Title: gh13-1 Alpha-amylase in Neurospora crassa

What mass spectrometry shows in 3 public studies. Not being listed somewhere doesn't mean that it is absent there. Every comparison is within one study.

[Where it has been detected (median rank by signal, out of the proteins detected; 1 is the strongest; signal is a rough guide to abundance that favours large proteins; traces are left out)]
  conidia	rank 360 of 3600 (1 study)
  cultured cells	rank 930 of 3200 (2 studies, 650 to 1200)
  mycelium	rank 1300 of 3600 (1 study)